Protein content of primary mouse embryonic fibroblasts carrying an inducible Kansl2 deletion (control and knockout pooled) (1 to 327 of 2950)

Fibroblasts were derived from E13.5 mouse embryos carrying floxed Kansl2 alleles and a tamoxifen-inducible Cre-ERT2, and Kansl2 was deleted by 4 days of 4-hydroxytamoxifen treatment. KANSL2 is a subunit of the NSL complex, which partners with the lysine acetyltransferase MOF (KAT8). Control and knockout cells were metabolically labelled with light or heavy amino acids, mixed in equal amounts and digested. This list comes from the unenriched portion set aside before anti-acetyl-lysine immunoprecipitation, so it reflects the mixed whole-cell digest rather than acetylated peptides.

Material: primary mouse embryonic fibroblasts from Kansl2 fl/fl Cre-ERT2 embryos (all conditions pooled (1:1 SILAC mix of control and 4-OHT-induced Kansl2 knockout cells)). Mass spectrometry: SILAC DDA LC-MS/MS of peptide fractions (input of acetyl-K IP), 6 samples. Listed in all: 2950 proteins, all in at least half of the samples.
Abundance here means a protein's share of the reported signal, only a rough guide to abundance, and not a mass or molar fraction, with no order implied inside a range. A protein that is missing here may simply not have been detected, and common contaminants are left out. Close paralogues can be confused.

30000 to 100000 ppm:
Actg1 (Actin, cytoplasmic 2) [P63260]; Fn1 (Fibronectin) [A0A087WR50]; Vim (Vimentin) [P20152].

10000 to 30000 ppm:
Ahnak (AHNAK nucleoprotein) [E9Q616]; Flna (Filamin-A) [Q8BTM8]; Lmna (Prelamin-A/C) [P48678]; Myh9 (Myosin-9) [Q8VDD5]; Thbs1 (Thrombospondin-1) [Q80YQ1].

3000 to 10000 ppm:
Acta2 (Actin, aortic smooth muscle) [P62737]; Actn1 (Alpha-actinin-1) [Q7TPR4]; Anxa2 (Annexin A2) [P07356]; Atp5f1a (ATP synthase F(1) complex subunit alpha, mitochondrial) [Q03265]; Atp5f1b (ATP synthase F(1) complex catalytic subunit beta, mitochondrial) [P56480]; Cald1 (Caldesmon 1) [Q8VCQ8]; Calr (Calreticulin) [P14211]; Canx (Calnexin) [P35564]; Ckap4 (Cytoskeleton-associated protein 4) [Q8BMK4]; Col1a1 (Collagen alpha-1(I) chain) [P11087]; Eef1a1 (Elongation factor 1-alpha 1) [P10126]; Eno1 (Alpha-enolase) [P17182]; Fbln2 (Fibulin-2) [P37889]; Fbn1 (Fibrillin-1) [Q61554]; Flnb (Filamin-B) [Q80X90]; Gapdh (Glyceraldehyde-3-phosphate dehydrogenase) [P16858]; H2bc4/H2bc9 (Histone H2B type 1-C/E/G) [Q6ZWY9]; H3c2 (Histone H3.2) [P84228]; H4c1 (Histone H4) [P62806]; Hsp90ab1 (Heat shock protein HSP 90-beta) [P11499].
Hsp90b1 (Endoplasmin) [P08113]; Hspa5 (Endoplasmic reticulum chaperone BiP) [P20029]; Hspa8 (Heat shock cognate 71 kDa protein) [P63017]; Hspa9 (Stress-70 protein, mitochondrial) [P38647]; Hspd1 (60 kDa heat shock protein, mitochondrial) [P63038]; Hspg2 (Basement membrane-specific heparan sulfate proteoglycan core protein) [Q05793]; Lgals1 (Galectin-1) [P16045]; Mdh2 (Malate dehydrogenase, mitochondrial) [P08249]; Myh10 (Myosin-10) [Q61879]; P4hb (Protein disulfide-isomerase) [P09103]; Pdia3 (Protein disulfide-isomerase A3) [P27773]; Pkm (Pyruvate kinase PKM) [P52480]; Plec (Plectin) [Q9QXS1]; Psap (Prosaposin) [Q61207]; Rps27a (Ubiquitin-ribosomal protein eS31 fusion protein) [P62983]; Serpinh1 (Serpin H1) [P19324]; Slc25a4 (ADP/ATP translocase 1) [P48962]; Sptan1 (Spectrin alpha chain, non-erythrocytic 1) [P16546]; Sptbn1 (Spectrin beta chain, non-erythrocytic 1) [Q62261]; Tpm1 (Tropomyosin 1, alpha) [F8WID5].
Tpm3 (Tropomyosin alpha-3 chain) [P21107]; Tuba1b (Tubulin alpha-1B chain) [P05213]; Tubb5 (Tubulin beta-5 chain) [P99024]; Vcl (Vinculin) [Q64727].

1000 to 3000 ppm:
Aco2 (Aconitate hydratase, mitochondrial) [Q99KI0]; Actn4 (Alpha-actinin-4) [P57780]; Ahnak2 (AHNAK nucleoprotein 2) [Q3URZ6]; Akap12 (A-kinase anchor protein 12) [Q9WTQ5]; Aldh18a1 (Delta-1-pyrroline-5-carboxylate synthase) [Q9Z110]; Aldh2 (Aldehyde dehydrogenase, mitochondrial) [P47738]; Aldoa (Fructose-bisphosphate aldolase A) [P05064]; Anxa1 (Annexin A1) [P10107]; Anxa5 (Annexin A5) [P48036]; Anxa6 (Annexin A6) [P14824]; Atp1a1 (Sodium/potassium-transporting ATPase subunit alpha-1) [Q8VDN2]; Atp2a2 (Sarcoplasmic/endoplasmic reticulum calcium ATPase 2) [O55143]; Basp1 (Brain acid soluble protein 1) [Q91XV3]; Bgn (Biglycan) [P28653]; Calm1 (Calmodulin) [Q3UKW2]; Calu (Calumenin) [O35887]; Cap1 (Adenylyl cyclase-associated protein 1) [P40124]; Cavin1 (Caveolae-associated protein 1) [O54724].
Ccn2 (CCN family member 2) [P29268]; Cct8 (T-complex protein 1 subunit theta) [P42932]; Cfl1 (Cofilin-1) [P18760]; Cltc (Clathrin heavy chain 1) [Q68FD5]; Cnn3 (Calponin-3) [Q9DAW9]; Col12a1 (Collagen alpha-1(XII) chain) [Q60847]; Col1a2 (Collagen alpha-2(I) chain) [Q01149]; Col3a1 (Collagen alpha-1(III) chain) [P08121]; Cs (Citrate synthase, mitochondrial) [Q9CZU6]; Ctnna1 (Catenin alpha-1) [P26231]; Ctsd (Cathepsin D) [P18242]; Cyb5r3 (NADH-cytochrome b5 reductase 3) [Q9DCN2]; Dync1h1 (Cytoplasmic dynein 1 heavy chain 1) [Q9JHU4]; Eef1d (Elongation factor 1-delta) [P57776]; Eef1g (Elongation factor 1-gamma) [Q9D8N0]; Eef2 (Elongation factor 2) [P58252]; Ephx1 (Epoxide hydrolase 1) [Q9D379]; Eprs1 (Bifunctional glutamate/proline--tRNA ligase) [Q8CGC7].
Fat1 (FAT atypical cadherin 1) [F2Z4A3]; Fkbp10 (Peptidyl-prolyl cis-trans isomerase FKBP10) [Q61576]; Flnc (Filamin-C) [Q8VHX6]; Glud1 (Glutamate dehydrogenase 1, mitochondrial) [P26443]; Gnai2 (Guanine nucleotide-binding protein G(i) subunit alpha-2) [P08752]; Gnb1 (Guanine nucleotide-binding protein G(I)/G(S)/G(T) subunit beta-1) [P62874]; Got2 (Aspartate aminotransferase, mitochondrial) [P05202]; Gpc4 (Glypican-4) [P51655]; Gsn (Gelsolin) [P13020]; H1-2 (Histone H1.2) [P15864]; H2aj (Histone H2A.J) [Q8R1M2]; H2az1/H2az2 (Histone H2A.Z) [P0C0S6]; Hadha (Trifunctional enzyme subunit alpha, mitochondrial) [Q8BMS1]; Hnrnpa2b1 (Heterogeneous nuclear ribonucleoproteins A2/B1) [O88569]; Hnrnpa3 (Heterogeneous nuclear ribonucleoprotein A3) [Q8BG05]; Hnrnpk (Heterogeneous nuclear ribonucleoprotein K) [B2M1R6]; Hnrnpm (Heterogeneous nuclear ribonucleoprotein M) [Q9D0E1]; Hnrnpu (Heterogeneous nuclear ribonucleoprotein U) [Q8VEK3].
Hsp90aa1 (Heat shock protein HSP 90-alpha) [P07901]; Hspe1 (10 kDa heat shock protein, mitochondrial) [Q64433]; Iqgap1 (Ras GTPase-activating-like protein IQGAP1) [Q9JKF1]; Itgb1 (Integrin beta-1) [P09055]; Lamp1 (Lysosome-associated membrane glycoprotein 1) [P11438]; Lamp2 (Lysosome-associated membrane glycoprotein 2) [P17047]; Ldha (L-lactate dehydrogenase A chain) [P06151]; Lrp1 (Prolow-density lipoprotein receptor-related protein 1) [Q91ZX7]; Marcks (Myristoylated alanine-rich C-kinase substrate) [P26645]; Mfge8 (Lactadherin) [P21956]; Msn (Moesin) [P26041]; Myl12a (Myosin, light chain 12A, regulatory, non-sarcomeric) [Q6ZWQ9]; Myl6 (Myosin light polypeptide 6) [Q60605]; Myo1c (Unconventional myosin-Ic) [Q9WTI7]; Myof (Myoferlin) [Q69ZN7]; Ncl (Nucleolin) [P09405]; Nme2 (Nucleoside diphosphate kinase B) [Q01768]; Npm1 (Nucleophosmin) [Q61937].
P4ha1 (Prolyl 4-hydroxylase subunit alpha-1) [Q60715]; Pdia4 (Protein disulfide-isomerase A4) [P08003]; Pdia6 (Protein disulfide-isomerase A6) [Q922R8]; Pgk1 (Phosphoglycerate kinase 1) [P09411]; Phgdh (D-3-phosphoglycerate dehydrogenase) [Q61753]; Postn (Periostin) [Q62009]; Ppia (Peptidyl-prolyl cis-trans isomerase A) [P17742]; Ppib (Peptidyl-prolyl cis-trans isomerase B) [P24369]; Prdx1 (Peroxiredoxin-1) [P35700]; Rab7a (Ras-related protein Rab-7a) [P51150]; Rack1 (Small ribosomal subunit protein RACK1) [P68040]; Rpl4 (Large ribosomal subunit protein uL4) [Q9D8E6]; Rpl6 (Large ribosomal subunit protein eL6) [P47911]; Rpl7 (Large ribosomal subunit protein uL30) [P14148]; Rpl7a (Large ribosomal subunit protein eL8) [P12970]; Rplp0 (Large ribosomal subunit protein uL10) [P14869]; Rplp2 (Large ribosomal subunit protein P2) [P99027]; Rpn1 (Dolichyl-diphosphooligosaccharide--protein glycosyltransferase subunit 1) [Q91YQ5].
Rps11 (Small ribosomal subunit protein uS17) [P62281]; Rps12 (Small ribosomal subunit protein eS12) [P63323]; Rps18 (Small ribosomal subunit protein uS13) [P62270]; Rps2 (Small ribosomal subunit protein uS5) [P25444]; Rps3 (Small ribosomal subunit protein uS3) [P62908]; Rps3a (Small ribosomal subunit protein eS1) [P97351]; Rps8 (Small ribosomal subunit protein eS8) [P62242]; Rpsa (Small ribosomal subunit protein uS2) [P14206]; Rrbp1 (Ribosome-binding protein 1) [Q99PL5]; Rtn4 (Reticulon-4) [Q99P72]; S100a6 (Protein S100-A6) [P14069]; Slc25a3 (Solute carrier family 25 member 3) [Q8VEM8]; Snd1 (Staphylococcal nuclease domain-containing protein 1) [Q78PY7]; Sparc (SPARC) [P07214]; Tagln (Transgelin) [P37804]; Tagln2 (Transgelin-2) [Q9WVA4]; Tln1 (Talin-1) [P26039]; Tpm2 (Tropomyosin beta chain) [P58774].
Tpm4 (Tropomyosin alpha-4 chain) [Q6IRU2]; Txndc5 (Thioredoxin domain-containing protein 5) [Q91W90]; Vat1 (Synaptic vesicle membrane protein VAT-1 homolog) [Q62465]; Vcp (Transitional endoplasmic reticulum ATPase) [Q01853]; Vdac1 (Non-selective voltage-gated ion channel VDAC1) [Q60932]; Vdac2 (Non-selective voltage-gated ion channel VDAC2) [Q60930]; Ywhae (14-3-3 protein epsilon) [P62259]; Ywhag (14-3-3 protein gamma) [P61982]; Ywhaz (14-3-3 protein zeta/delta) [P63101].

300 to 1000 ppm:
Aars1 (Alanine--tRNA ligase, cytoplasmic) [Q8BGQ7]; Acat1 (Acetyl-CoA acetyltransferase, mitochondrial) [Q8QZT1]; Aldh1l2 (Mitochondrial 10-formyltetrahydrofolate dehydrogenase) [Q8K009]; Anxa3 (Annexin A3) [O35639]; Ap2b1 (AP-2 complex subunit beta) [Q9DBG3]; App (Amyloid-beta precursor protein) [P12023]; Ass1 (Argininosuccinate synthase) [P16460]; Atp5f1d (ATP synthase F(1) complex subunit delta, mitochondrial) [Q9D3D9]; Atp5pd (ATP synthase peripheral stalk subunit d, mitochondrial) [Q9DCX2].
Atp5po (ATP synthase peripheral stalk subunit OSCP, mitochondrial) [Q9DB20]; Atp6v1a (V-type proton ATPase catalytic subunit A) [P50516]; Bcap31 (B-cell receptor-associated protein 31) [Q61335]; Capzb (F-actin-capping protein subunit beta) [P47757]; Cav1 (Caveolin-1) [P49817]; Ccn1 (CCN family member 1) [P18406]; Cct2 (T-complex protein 1 subunit beta) [P80314]; Cct3 (T-complex protein 1 subunit gamma) [P80318]; Cct4 (T-complex protein 1 subunit delta) [P80315].
Cct5 (T-complex protein 1 subunit epsilon) [P80316]; Cct6a (T-complex protein 1 subunit zeta) [P80317]; Cct7 (T-complex protein 1 subunit eta) [P80313]; Cd63 (CD63 antigen) [P41731]; Cnn1 (Calponin-1) [Q08091]; Cnn2 (Calponin-2) [Q08093]; Col5a1 (Collagen alpha-1(V) chain) [O88207]; Col5a2 (Collagen alpha-2(V) chain) [Q3U962]; Cthrc1 (Collagen triple helix repeat-containing protein 1) [Q9D1D6].
Ctnnb1 (Catenin beta-1) [Q02248]; Ctnnd1 (Catenin delta-1) [P30999]; Ctsb (Cathepsin B) [P10605]; Cttn (Src substrate cortactin) [Q60598]; Cycs (Cytochrome c, somatic) [P62897]; Ddx5 (Probable ATP-dependent RNA helicase DDX5) [Q61656]; Dlat (Dihydrolipoyllysine-residue acetyltransferase component of pyruvate dehydrogenase complex, mitochondrial) [Q8BMF4]; Dpysl2 (Dihydropyrimidinase-related protein 2) [O08553]; Dpysl3 (Dihydropyrimidinase-related protein 3) [Q62188].
Dstn (Destrin) [Q9R0P5]; Eif4a1 (Eukaryotic initiation factor 4A-I) [P60843]; Emilin1 (EMILIN-1) [Q99K41]; Erp29 (Endoplasmic reticulum resident protein 29) [P57759]; Etfa (Electron transfer flavoprotein subunit alpha, mitochondrial) [Q99LC5]; Etfb (Electron transfer flavoprotein subunit beta) [Q9DCW4]; Fasn (Fatty acid synthase) [P19096]; Fkbp9 (Peptidyl-prolyl cis-trans isomerase FKBP9) [Q9Z247]; Gaa (Lysosomal alpha-glucosidase) [P70699].
Ganab (Neutral alpha-glucosidase AB) [Q8BHN3]; Gdi2 (Rab GDP dissociation inhibitor beta) [Q61598]; Glg1 (Golgi apparatus protein 1) [Q61543]; Hadhb (Trifunctional enzyme subunit beta, mitochondrial) [Q99JY0]; Hdlbp (Vigilin) [Q8VDJ3]; Hnrnpa0 (Heterogeneous nuclear ribonucleoprotein A0) [Q9CX86]; Hnrnpa1 (Heterogeneous nuclear ribonucleoprotein A1) [P49312]; Hnrnpd (Heterogeneous nuclear ribonucleoprotein D0) [Q60668]; Hnrnpf (Heterogeneous nuclear ribonucleoprotein F) [Q9Z2X1].
Hnrnpl (Heterogeneous nuclear ribonucleoprotein L) [Q8R081]; Hnrnpul2 (Heterogeneous nuclear ribonucleoprotein U-like protein 2) [Q00PI9]; Hspa4 (Heat shock 70 kDa protein 4) [Q3U2G2]; Hyou1 (Hypoxia up-regulated protein 1) [Q9JKR6]; Idh2 (Isocitrate dehydrogenase [NADP], mitochondrial) [P54071]; Igf2r (Cation-independent mannose-6-phosphate receptor) [Q07113]; Igfbp7 (Insulin-like growth factor-binding protein 7) [Q61581]; Itga11 (Integrin alpha-11) [P61622]; Klc4 (Kinesin light chain 4) [Q9DBS5].
Kpnb1 (Importin subunit beta-1) [P70168]; Lmnb1 (Lamin-B1) [P14733]; Lox (Protein-lysine 6-oxidase) [P28301]; Lrrc59 (Leucine-rich repeat-containing protein 59) [Q922Q8]; Manf (Mesencephalic astrocyte-derived neurotrophic factor) [Q9CXI5]; Maoa (Amine oxidase [flavin-containing] A) [Q64133]; Map4 (Microtubule-associated protein 4) [P27546]; Nedd4 (E3 ubiquitin-protein ligase NEDD4) [P46935]; Nop56 (Nucleolar protein 56) [Q9D6Z1].
Npc2 (NPC intracellular cholesterol transporter 2) [Q9Z0J0]; Oat (Ornithine aminotransferase, mitochondrial) [P29758]; Oxct1 (Succinyl-CoA:3-ketoacid coenzyme A transferase 1, mitochondrial) [Q9D0K2]; P3h1 (Prolyl 3-hydroxylase 1) [Q3V1T4]; P4ha2 (Prolyl 4-hydroxylase subunit alpha-2) [Q60716]; Pabpc1 (Polyadenylate-binding protein 1) [P29341]; Palld (Palladin) [Q9ET54]; Pcbp1 (Poly(rC)-binding protein 1) [P60335]; Pck2 (Phosphoenolpyruvate carboxykinase [GTP], mitochondrial) [Q8BH04].
Pdcd6ip (Programmed cell death 6-interacting protein) [Q9WU78]; Pfn1 (Profilin-1) [P62962]; Pgam1 (Phosphoglycerate mutase 1) [Q9DBJ1]; Phb1 (Prohibitin 1) [P67778]; Phb2 (Prohibitin-2) [O35129]; Plod2 (Procollagen-lysine,2-oxoglutarate 5-dioxygenase 2) [Q9R0B9]; Pls3 (Plastin-3) [Q99K51]; Prdx2 (Peroxiredoxin-2) [Q61171]; Prkcsh (Glucosidase 2 subunit beta) [O08795].
Ptbp1 (Polypyrimidine tract-binding protein 1) [P17225]; Ptma (Prothymosin alpha) [P26350]; Rab11b/Rab11a (Ras-related protein Rab-11B) [P46638]; Rab1a (small monomeric GTPase) [Q5SW88]; Rac1/Rac3 (Ras-related C3 botulinum toxin substrate 1) [P63001]; Ran/Rasl2-9 (GTP-binding nuclear protein Ran) [P62827]; Rcn1 (Reticulocalbin-1) [Q05186]; Rcn3 (Reticulocalbin-3) [Q8BH97]; Rnh1 (Ribonuclease inhibitor) [Q91VI7].
Rpl10a (Large ribosomal subunit protein uL1) [P53026]; Rpl11 (Large ribosomal subunit protein uL5) [Q9CXW4]; Rpl12 (Large ribosomal subunit protein uL11) [P35979]; Rpl13 (Large ribosomal subunit protein eL13) [P47963]; Rpl13a (Large ribosomal subunit protein uL13) [P19253]; Rpl14 (Large ribosomal subunit protein eL14) [Q9CR57]; Rpl15 (Large ribosomal subunit protein eL15) [Q9CZM2]; Rpl18 (Large ribosomal subunit protein eL18) [P35980]; Rpl19 (Large ribosomal subunit protein eL19) [P84099].
Rpl23 (Large ribosomal subunit protein uL14) [P62830]; Rpl23a (Large ribosomal subunit protein uL23) [P62751]; Rpl24 (Large ribosomal subunit protein eL24) [Q8BP67]; Rpl26 (Large ribosomal subunit protein uL24) [P61255]; Rpl28 (Large ribosomal subunit protein eL28) [P41105]; Rpl3 (Large ribosomal subunit protein uL3) [P27659]; Rpl31 (Large ribosomal subunit protein eL31) [P62900]; Rpl35 (Large ribosomal subunit protein uL29) [Q6ZWV7]; Rpl5 (Large ribosomal subunit protein uL18) [P47962].
Rpl8 (Large ribosomal subunit protein uL2) [P62918]; Rpl9 (Large ribosomal subunit protein uL6) [P51410]; Rpn2 (Dolichyl-diphosphooligosaccharide--protein glycosyltransferase subunit 2) [Q9DBG6]; Rps14 (Small ribosomal subunit protein uS11) [P62264]; Rps16 (Small ribosomal subunit protein uS9) [P14131]; Rps19 (Small ribosomal subunit protein eS19) [Q9CZX8]; Rps20 (Small ribosomal subunit protein uS10) [P60867]; Rps21 (Small ribosomal subunit protein eS21) [Q9CQR2]; Rps25 (Small ribosomal subunit protein eS25) [P62852].
Rps4x (Small ribosomal subunit protein eS4) [P62702]; Rps5 (Small ribosomal subunit protein uS7) [P97461]; Rps6 (Small ribosomal subunit protein eS6) [P62754]; Rps7 (Small ribosomal subunit protein eS7) [P62082]; Rps9 (Small ribosomal subunit protein uS4) [Q6ZWN5]; Scpep1 (Retinoid-inducible serine carboxypeptidase) [Q920A5]; Sdha (Succinate dehydrogenase [ubiquinone] flavoprotein subunit, mitochondrial) [Q8K2B3]; Sec61a1 (Protein transport protein Sec61 subunit alpha isoform 1) [P61620]; Septin11 (Septin-11) [Q8C1B7].
Septin7 (Septin) [E9Q1G8]; Sfpq (Splicing factor, proline- and glutamine-rich) [Q8VIJ6]; Shmt2 (Serine hydroxymethyltransferase, mitochondrial) [Q9CZN7]; Slc25a5 (ADP/ATP translocase 2) [P51881]; Slc3a2 (Amino acid transporter heavy chain SLC3A2) [P10852]; Sod1 (Superoxide dismutase [Cu-Zn]) [P08228]; Sucla2 (Succinate--CoA ligase [ADP-forming] subunit beta, mitochondrial) [Q9Z2I9]; Tardbp (TAR DNA-binding protein 43) [Q921F2]; Tcp1 (T-complex protein 1 subunit alpha) [P11983].
Thy1 (Thy-1 membrane glycoprotein) [P01831]; Tkt (Transketolase) [P40142]; Tnc (Tenascin) [Q80YX1]; Tpi1 (Triosephosphate isomerase) [P17751]; Tubb4b/Tubb4a (Tubulin beta-4B chain) [P68372]; Uba1 (Ubiquitin-like modifier-activating enzyme 1) [Q02053]; Uggt1 (UDP-glucose:glycoprotein glucosyltransferase 1) [Q6P5E4]; Vdac3 (Non-selective voltage-gated ion channel VDAC3) [Q60931]; Wdr1 (WD repeat-containing protein 1) [O88342].
Ybx1 (Y-box-binding protein 1) [P62960]; Ywhab (14-3-3 protein beta/alpha) [Q9CQV8]; Ywhah (14-3-3 protein eta) [P68510]; Ywhaq (14-3-3 protein theta) [P68254]; Zyx (Zyxin) [Q62523].

The most abundant proteins are cytoskeletal and matrix components typical of cultured fibroblasts: actin, vimentin, non-muscle myosin-9, fibronectin, thrombospondin-1, fibulin-2 and collagen I, together with the collagen chaperone serpin H1 and ER chaperones such as BiP and endoplasmin. Only peptides eluting in the intermediate and high acetonitrile fractions of a reversed-phase clean-up were used in the results, so very hydrophilic peptides are under-represented and protein rankings may be skewed accordingly. Values are each protein's share of the total signal, not absolute amounts.